Uncharacterized protein C4C5.01 (SPAC4C5.01), Schizosaccharomyces pombe [O14165]

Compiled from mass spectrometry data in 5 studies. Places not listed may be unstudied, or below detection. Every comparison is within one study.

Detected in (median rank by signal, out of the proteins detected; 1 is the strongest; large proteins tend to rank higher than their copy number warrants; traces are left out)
- cultured cells [rank 770 of 2400 (3 studies, 710 to 1400)]

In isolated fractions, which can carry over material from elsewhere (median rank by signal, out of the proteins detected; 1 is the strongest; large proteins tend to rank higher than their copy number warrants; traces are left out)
- cultured cells, culture medium [rank 730 of 2800 (1 study)]

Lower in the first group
- fission yeast p41-nmt1:slp1 cells grown in EMM; thiamine (4 h, slp1 repression) vs 0 h: 1.8-fold (n=4)
- fission yeast p41-nmt1:slp1 cells grown in EMM; thiamine (5 h, slp1 repression) vs 0 h: 1.9-fold (n=4)
- fission yeast p41-nmt1:slp1 cells grown in EMM; thiamine (6 h, slp1 repression) vs 0 h: 2.1-fold (n=4)
- Schizosaccharomyces pombe whole-cell lysates; phosphate-free medium for 8 h vs before starvation: 1.5-fold
- Schizosaccharomyces pombe whole-cell lysates; phosphate-free medium for 12 h vs before starvation: 1.4-fold
- Schizosaccharomyces pombe whole-cell lysates; phosphate-free medium for 24 h vs before starvation: 1.3-fold
- culture medium of Schizosaccharomyces pombe cells grown in defined synthetic medium for 12 h; phosphate starvation for 12 h vs phosphate-replete medium: 1.5-fold (n=3)